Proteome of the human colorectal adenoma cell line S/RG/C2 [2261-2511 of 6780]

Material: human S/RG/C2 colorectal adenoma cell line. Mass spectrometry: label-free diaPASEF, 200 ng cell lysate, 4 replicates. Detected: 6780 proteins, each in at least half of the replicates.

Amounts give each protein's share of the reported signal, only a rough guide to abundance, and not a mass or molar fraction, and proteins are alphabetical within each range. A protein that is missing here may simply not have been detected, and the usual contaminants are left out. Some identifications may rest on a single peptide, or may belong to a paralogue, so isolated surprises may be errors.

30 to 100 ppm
ABRACL
ACADSB
ACBD6
ACOT13
ACOT7
ADAM9
AGPAT2
AHCYL1
AKAP8L
ANKHD1
ANP32E
AP1G1
APIP
APOOL
ARPC1A
ARPIN
ASB9
ASL
ATF7IP
ATG5
ATP6V0A1
ATP6V1A
ATRAID
BAG3
BCCIP
BCL9L
BLOC1S1
BRD10
BZW1
C19orf25
C1D
C1orf122
C1orf52
CAMK2D
CC2D1A
CCDC124
CD99
CES3
CIAO2B
CISD3
CLDND1
CLIP2
CNBP
COQ7
CPSF4
CPT2
CSK
CSNK2A1
CTNNBIP1
CTNNBL1
CZIB
DCPS
DDB1
DDX27
DDX42
DHRS7B
DMBT1
DNAJB12
DNAJC19
DNLZ
DYNLL2
E2F4
EFNA1
EHD4
EIF3D
EIF3L
EPB41
ESYT2
EXOSC6
FAM107B
FAM120A
FUT8
GABPB1
GATAD2B
GEMIN2
GET3
GGT7
GID8
GNG5
GNL3
GOLGA5
GOLPH3
GPRC5C
H6PD
HACD3
HDDC2
HDHD5
HIRIP3
HNF1B
HOOK1
HSD17B11
IBA57
IMPDH2
ISOC1
JCAD
JUNB
JUND
KAT8
KCTD12
LARP1
LARP4B
LMBRD2
LSM12
LSM14A
LSS
LTA4H
LUC7L3
LYSMD2
LYZ
MACROH2A1
MAN2A2
MAPK3
MBP
MCM4
MCM6
MEA1
MECR
MED11
MED15
MED21
MED28
MED9
MEMO1
MFSD6
MMP15
MPC2
MRM3
MRPL11
MRPL14
MRPL44
MRPL55
MRPL9
MRPS18A
MRPS18C
MRPS21
MRPS9
MRRF
MTAP
MTX1
MYO1E
MYO5B
MZT2B
NAGLU
NAPRT
NAXD
NCLN
NDUFA9
NDUFB6
NHLRC3
NOP16
NOPCHAP1
NUMB
NUP54
NUP58
OGFR
OXA1L
PAGR1
PCCB
PDE8A
PDZD11
PGM2
PHF23
PLD3
PMF1
PNP
POLR2E
POLR2L
POP1
PPHLN1
PPID
PPP3CA
PRKRA
PSMB8
PSMC1
PSMD2
PTP4A1
PTPN9
PTPRH
PUM2
QDPR
QSOX2
RAB11FIP5
RAB3D
RAB9A
RALYL
RANGAP1
REEP6
REPS2
RHEB
RIDA
RMDN3
RNASEH2C
RNF20
RNF214
RPRD2
RPS15
RRAS
RRS1
RSRC2
SAE1
SAR1B
SARS2
SCLY
SCO2
SCPEP1
SDCBP
SEC11A
SEC63
SELENOI
SIL1
SLC27A4
SLC35A2
SLC4A1AP
SLC4A2
SLC4A7
SNRNP200
SNX15
SRPRA
SSNA1
SSRP1
ST6GAL1
STUB1
STX6
THUMPD1
TIPRL
TLE5
TMC5
TMCO1
TMED5
TMEM154
TMEM176B
TMEM87A
TNPO1
TRA2A
TRIP10
TSC22D4
TTLL12
TUBB8
TXNDC15
UBAP2
UBXN7
UGT1A6
UQCR11
VARS1
VGLL4
VPS29
WASL
WDR77
XPNPEP3
YIPF3
ZDHHC5